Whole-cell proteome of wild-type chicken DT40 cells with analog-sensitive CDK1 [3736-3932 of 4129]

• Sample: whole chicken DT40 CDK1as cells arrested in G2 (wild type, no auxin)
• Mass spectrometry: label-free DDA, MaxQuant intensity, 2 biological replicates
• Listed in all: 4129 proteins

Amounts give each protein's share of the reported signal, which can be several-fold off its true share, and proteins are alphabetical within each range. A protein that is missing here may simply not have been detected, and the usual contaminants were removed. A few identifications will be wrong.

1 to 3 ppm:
• C-type lectin domain-containing protein (A0A8V0XU73)
• G protein-coupled receptor 157 (A0A8V0Z118)
• Mitochondrial potassium channel ATP-binding subunit (ABCB8) [A0A8V1AF39]
• Multidrug resistance-associated protein 1 (ABCC1) [Q5F364]
• Activin receptor type-1 (ACVR1) [Q90ZK6]
• ADAM metallopeptidase domain 17 (ADAM17) [A0A8V0XKC2]
• Glycosyl transferase family 1 domain-containing protein (ALG1) [A0A8V0Z1B7]
• Dolichyl pyrophosphate Man9GlcNAc2 alpha-1,3-glucosyltransferase (ALG6) [Q802T2]
• Anaphase-promoting complex subunit 10 (ANAPC10) [A0A8V0XQA5]
• APC regulator of WNT signaling pathway (APC) [A0A1D5PC88]
• Rho GTPase activating protein 18 (ARHGAP18) [A0A1D5PSK2]
• Activating signal cointegrator 1 complex subunit 3 (ascc3) [F1NTD6]
• Cyclic AMP-dependent transcription factor ATF-2 (ATF2) [O93602]
• Cyclic AMP-dependent transcription factor ATF-7 (ATF7) [A0A1D5PF49]
• Beta-1,4-galactosyltransferase (B4GALT5) [A0A8V0YI53]
• BCL2 antagonist/killer 1 (BAK1) [A0A8V1A9Q3]
• Protein BANP (BANP) [A0A8V0Y3J7]
• Biogenesis of lysosome-related organelles complex 1 subunit 6 (BLOC1S6) [A0A8V0YSV9]
• Bromodomain PHD finger transcription factor (BPTF) [A0A8V1AHH6]
• Bromodomain-containing protein 9 (BRD9) [A0A8V0XVB3]
• Chromosome 12 open reading frame 4 (C12orf4) [A0A8V0ZQQ5]
• C2 calcium dependent domain containing 5 (C2CD5) [A0A8V0YW71]
• Chromosome 8 open reading frame 76 (C2H8ORF76) [A0A8V0Y7A0]
• Chromosome 7 open reading frame 50 (C7orf50) [A0A8V0ZVT9]
• Chromosome 9 open reading frame 78 (C9orf78) [F1P4D4]
• Calcium-binding and coiled-coil domain-containing protein 2 (CALCOCO2) [A0A8V1AB00]
• Calmodulin regulated spectrin associated protein 1 (CAMSAP1) [A0A8V1AEP4]
• cysteine--tRNA ligase (CARS2) [A0A8V0YHH3]
• Coiled-coil domain-containing protein 93 (CCDC93) [Q5ZKI4]
• Cyclin-L1 (CCNL1) [Q5ZJP9]
• Cyclin T1 (CCNT1) [A0A8V0ZR75]
• Chromatin licensing and DNA replication factor 1 (CDT1) [A0A8V0XQ29]
• Centromere protein J (CENPJ) [A0A8V0XT16]
• Inhibitor of nuclear factor kappa-B kinase subunit alpha (CHUK) [Q5ZJB4]
• Calcium and integrin binding family member 1 (CIB1) [A0A8V0X4C5]
• CDKN1A interacting zinc finger protein 1 (CIZ1) [A0A8V1AJK6]
• COMM domain-containing protein 5 (COMMD5) [Q5ZM89]
• CTD small phosphatase-like protein 2 (CTDSPL2) [Q5F3Z7]
• CWC25 spliceosome associated protein homolog (CWC25) [E1BYR4]
• DDB1- and CUL4-associated factor 8 (DCAF8) [A0A8V1AGI1]
• Defective in cullin neddylation 1 domain containing 5 (DCUN1D5) [E1C9E9]
• Protein DENND6A (DENND6A) [Q5F3L4]
• DEP domain containing 5, GATOR1 subcomplex subunit (DEPDC5) [A0A8V1A160]
• deoxyribose-phosphate aldolase (DERA) [A0A8V0YJT9]
• Trans-1,2-dihydrobenzene-1,2-diol dehydrogenase (DHDH) [A0A8V0XM79]
• Endoribonuclease Dicer (DICER1) [Q25BN1]
• DLG associated protein 4 (DLGAP4) [A0A8V1A2K4]
• DnaJ heat shock protein family (Hsp40) member C21 (DNAJC21) [A0A8V0YLC8]
• DOP1 leucine zipper like protein A (DOPEY2) [A0A8V0X8A0]
• C-mannosyltransferase DPY19L1 (DPY19L1) [A0A8V0ZG21]
• DSN1 homolog, MIS12 kinetochore complex component (DSN1) [A0A8V0XMI3]
• Endonuclease/exonuclease/phosphatase family domain-containing protein 1 (EEPD1) [A0A8V0Z915]
• Very long chain fatty acid elongase 6 (ELOVL6) [Q5ZJR8]
• Epsin 2 (EPN2) [A0A3Q2UI02]
• Transforming protein p54/c-ets-1 (ETS1) [P13474]
• F-box protein 3 (FBXO3) [A0A8V1A7K2]
• Forkhead box protein P1 (FOXP1) [Q58NQ4]
• FERM domain-containing protein 8 (FRMD8) [A0A8V0X097]
• SprT-like domain-containing protein (GCNA) [A0A8V0YS10]
• Ganglioside induced differentiation associated protein 2 (GDAP2) [A0A8V0ZUK7]
• Golgi associated, gamma adaptin ear containing, ARF binding protein 3 (GGA3) [A0A8V1AES0]
• DNA replication complex GINS protein PSF3 (GINS3) [A0A1D5PWI7]
• G kinase anchoring protein 1 (GKAP1) [A0A3Q3AH83]
• Golgin B1 (GOLGB1) [A0A8V0XQ47]
• GPALPP motifs containing 1 (GPALPP1) [A0A1D5PNN0]
• G patch domain-containing protein 4 (GPATCH4) [A0A8V1AC52]
• GPN-loop GTPase 3 (GPN3) [A0A8V1A3R8]
• non-specific serine/threonine protein kinase (GSG2) [A0A8V1AM12]
• Hydroxyacylglutathione hydrolase, mitochondrial (HAGH) [Q5ZI23]
• Host cell factor C2 (HCFC2) [A0A8V0YF01]
• Homocysteine-responsive endoplasmic reticulum-resident ubiquitin-like domain member 2 protein (HERPUD2) [A0A8V0Z2H0]
• Hydroxysteroid dehydrogenase-like protein 1 (HSDL1) [Q5ZJG8]
• Protein-S-isoprenylcysteine O-methyltransferase (ICMT) [Q5ZMU7]
• Integrator complex subunit 6 like (INTS6L) [E1BZM3]
• Integrator complex subunit 8 (INTS8) [A0A8V0YFE2]
• Importin N-terminal domain-containing protein (IPO4) [A0A8V0XBM8]
• Inositol 1,4,5-trisphosphate receptor (ITPR2) [F1P1X4]
• histone acetyltransferase (KAT7) [A0A1D6UPT7]
• Histone acetyltransferase (KAT8) [A0A8V0X885]
• BTB domain-containing protein (KCTD5) [A0A8V0ZT21]
• ER lumen protein-retaining receptor 2 (KDELR2) [Q5ZKX9]
• [histone H3]-trimethyl-L-lysine(9) demethylase (KDM4A) [E1C6D5]
• Kinase D interacting substrate 220 (KIDINS220) [A0A8V0XI80]
• Kinesin-like protein (KIF3A) [A0A8V0YVT3]
• Zinc finger protein 217 (LOC107048990) [A0A8V0YZL2]
• Adaptor related protein complex 1 subunit sigma 1 (LOC107050649) [A0A8V0XB31]
• Fibronectin type III and SPRY domain-containing protein 1 (LOC107051263) [A0A8V1ADN1]
• Uncharacterized protein (LOC112531447) [A0A8V0XAY8]
• Ubiquitin carboxyl-terminal hydrolase CYLD (LOC420294) [A0A8V0Y2H4]
• Cullin 7 (LOC421255) [A0A8V0Z6K2]
• RING-type domain-containing protein (LOC422426) [A0A8V0XVQ5]
• Lysophosphatidylcholine acyltransferase 1 (LPCAT1) [A0A8V0XY23]
• Leucine-rich repeat flightless-interacting protein 2 (LRRFIP2) [A0A8V0ZA22]
• MAP3K12 binding inhibitory protein 1 (MBIP) [A0A8V0XDJ2]
• MTOR-associated protein MEAK7 (MEAK7) [Q5ZJX5]
• Mediator of RNA polymerase II transcription subunit 13 (MED13) [A0A8V1AC60]
• E3 ubiquitin-protein ligase (MGRN1) [A0A8V0Z4C8]
• Calcium uptake protein 1, mitochondrial (MICU1) [A0A8V0ZK05]
• Mitochondrial calcium uptake 2 (MICU2) [E1C179]
• Myeloid leukemia factor 2 (MLF2) [A0A8V0ZR43]
• DNA mismatch repair protein MLH1 (MLH1) [A0A1D5P146]
• MRG domain binding protein (MRGBP) [F1NRH0]
• Myotubularin related protein 9 (MTMR9) [A0A8V0YK87]
• Mitochondrial translation release factor 1 like (MTRF1L) [A0A8V0XSH3]
• Multivesicular body subunit 12B (MVB12B) [A0A8V1A5L0]
• NEDD4 binding protein 2 (N4BP2) [A0A8V0YUT0]
• asparagine--tRNA ligase (NARS2) [A0A8V0XAQ5]
• Nuclear receptor corepressor 2 (NCOR2) [A0A8V1A155]
• Nicastrin (NCSTN) [A0A8V1A555]
• Nuclear transcription factor, X-box binding 1 (NFX1) [A0A8V0XXS0]
• NLR family member X1 (NLRX1) [A0A8V0ZYD5]
• Oxysterol-binding protein (OSBPL10) [A0A8V0X532]
• Protein kinase C and casein kinase substrate in neurons 3 (PACSIN3) [A0A3Q2TZM7]
• 4-phosphopantetheine phosphatase (PANK4) [A0A8V0Z4N5]
• PBX homeobox 1 (PBX1A) [Q9IB15]
• [Pyruvate dehydrogenase [acetyl-transferring]]-phosphatase 1, mitochondrial (PDP1) [A0A8V0Y897]
• Mutant decaprenyl diphosphate synthase subunit 2 (PDSS2) [U3M6H4]
• Prefoldin subunit 1 (PFDN1) [A0A8V0XUR1]
• 6-phosphofructo-2-kinase/fructose-2,6-bisphosphatase 2 (PFKFB2) [A0A8V1AI32]
• phytanoyl-CoA dioxygenase (PHYH) [A0A8V0XTN6]
• Phosphatidylinositol 3-kinase catalytic subunit type 3 (PIK3C3) [A0A3Q2UDQ7]
• phosphatidylinositol-4,5-bisphosphate 3-kinase (PIK3CA) [O42391]
• Phosphatidylinositol 3-kinase regulatory subunit alpha (PIK3R1) [A0A3Q3ACS4]
• Phosphatidylinositol-5-phosphate 4-kinase type 2 beta (PIP4K2B) [A0A1D5PV96]
• Plexin B3 (PLXNB3) [A0A8V0ZI58]
• N-fatty-acyl-amino acid synthase/hydrolase PM20D1 (PM20D1) [Q5ZL18]
• POU domain, class 2, transcription factor 1 (POU2F1) [P15143]
• ribonuclease P (PRORP) [A0A8V0XUJ9]
• protein-tyrosine-phosphatase (PTPN14) [F1NVR5]
• Receptor-type tyrosine-protein phosphatase S (PTPRS) [F1NWE3]
• Pygopus family PHD finger 2 (PYGO2) [A0A8V1A662]
• Rab9 effector protein with kelch motifs (RABEPK) [Q5ZJ37]
• small monomeric GTPase (RALB) [A0A8V0Z8K5]
• Ral GTPase activating protein non-catalytic beta subunit (RALGAPB) [R4GK99]
• Arginine-glutamic acid dipeptide repeats (RERE) [A0A8V0Z1Z4]
• RNA exonuclease 5 (REXO5) [A0A8V0Z4K9]
• Capping protein regulator and myosin 1 linker 2 (RLTPR) [A0A8V0ZPC8]
• RING-type E3 ubiquitin transferase (RNF114) [A0A8V0YHL7]
• non-specific serine/threonine protein kinase (ROCK2) [A0A8V0XE48]
• Regulation of nuclear pre-mRNA domain containing 2 (RPRD2) [A0A8V1ADY4]
• Ribosomal protein S6 kinase alpha-5 (RPS6KA5) [Q5F3L1]
• Histone deacetylase complex subunit SAP130 (SAP130) [Q5F3U0]
• Secretory carrier-associated membrane protein (SCAMP1) [A0A8V0YF89]
• SEC14 like lipid binding 1 (SEC14L1) [A0A8V1AKE9]
• Thioredoxin reductase-like selenoprotein T (SELENOT) [Q5ZJN8]
• SIN3-HDAC complex-associated factor (SINHCAF) [Q5ZJV7]
• Signal-induced proliferation-associated 1 (SIPA1) [A0A8V0X346]
• Spindle and kinetochore-associated protein 3 (SKA3) [A0A8V0XP12]
• Solute carrier family 25 member 15 (SLC25A15) [A0A8V0XAV5]
• Adenosine 3-phospho 5-phosphosulfate transporter 1 (SLC35B2) [A0A8V0ZAQ1]
• Solute carrier family 35 member E1 (SLC35E1) [F1NE93]
• Transporter (SLC6A6) [A0A8V0ZJ50]
• Sodium/hydrogen exchanger (SLC9A6) [A0A8V0YRU4]
• Sodium/hydrogen exchanger (SLC9A7) [A0A8V0XBB4]
• SWI/SNF-related matrix-associated actin-dependent regulator of chromatin subfamily A-like protein 1 (SMARCAL1) [A0A8V0Z9C0]
• Spermatogenesis associated 20 (SPATA20) [A0A8V1ALD0]
• SPG7, paraplegin matrix AAA peptidase subunit (SPG7) [R4GI64]
• Sterol regulatory element-binding protein 2 (SREBF2) [A0A8V0Y9Y0]
• Beta-galactoside alpha-2,6-sialyltransferase 1 (ST6GAL1) [Q92182]
• Signal transducer and activator of transcription (STAT1) [A0A8V0YP10]
• Signal transducer and activator of transcription (STAT2) [A0A8V0ZVX9]
• Signal transducer and activator of transcription (STAT6) [A0A8V1A4W2]
• Serine/threonine kinase 38 like (STK38L) [A0A8V0YB42]
• SURP and G-patch domain containing 1 (SUGP1) [A0A8V1AGU6]
• Small ubiquitin-related modifier 3 (SUMO3) [Q5ZHQ1]
• Synaptogyrin 2 (SYNGR2) [A0A8V1AN87]
• TGF-beta activated kinase 1 (MAP3K7) binding protein 1 (TAB1) [A0A8V0YEZ7]
• Transcription initiation factor TFIID subunit 2 (TAF2) [Q5ZIT8]
• Transcription initiation factor TFIID subunit 8 (TAF8) [Q5ZMS1]
• non-specific serine/threonine protein kinase (TAOK1) [E1BYH2]
• TBC1 domain family member 24 (TBC1D24) [A0A1D5P4W1]
• Transcription factor EB (TFEB) [A0A8V1AD97]
• TLE family member 3, transcriptional corepressor (TLE3) [A0A8V0ZBE2]
• Transmembrane 6 superfamily member 1 (TM6SF1) [F1N951]
• Transmembrane protein 101 (TMEM101) [A0A1D5PDS8]
• Transmembrane protein 106B (TMEM106B) [A0A1D5PUI5]
• Transmembrane protein 120B (TMEM120B) [A0A3Q2UHS0]
• BOS complex subunit TMEM147 (TMEM147) [A0A8V0X6N4]
• Transmembrane protein 259 (TMEM259) [A0A8V1AGP7]
• Transmembrane protein 87A (TMEM87B) [A0A8V0Z9L2]
• Phosphatidylinositol-3,4,5-trisphosphate 3-phosphatase (TPTE) [A0A8V0XGE1]
• Trafficking protein particle complex subunit 9 (TRAPPC9) [A0A8V0XVF4]
• Mitochondrial tRNA-specific 2-thiouridylase 1 (TRMU) [Q5ZKW0]
• U5 small nuclear ribonucleoprotein TSSC4 (TSSC4) [A0A8V0ZR81]
• Tetratricopeptide repeat domain 1 (TTC1) [A0A8V0Y9P6]
• Gamma-tubulin complex component (TUBGCP5) [A0A8V0XEE8]
• E2 ubiquitin-conjugating enzyme (UBE2L6) [A0A8V1AAY3]
• Upstream stimulatory factor 1 (USF1) [A0A8V1A8X7]
• Vacuolar protein sorting-associated protein 11 homolog (VPS11) [A0A8V1AB61]
• VPS39 subunit of HOPS complex (VPS39) [A0A8V0ZEY6]
• WW domain-containing oxidoreductase (WWOX) [Q5F389]
• X-prolyl aminopeptidase 3 (XPNPEP3) [F1NH26]
• YEATS domain containing 2 (YEATS2) [A0A8V0ZZB1]
• RNA uridylyltransferase (ZCCHC6) [A0A8V0XX15]
• Zinc finger FYVE-type containing 21 (ZFYVE21) [A0A8V0YUS1]
• Zinc finger MIZ-type containing 1 (ZMIZ1) [A0A8V0ZB76]
• Zinc finger HIT-type containing 6 (ZNHIT6) [A0A8V0ZS18]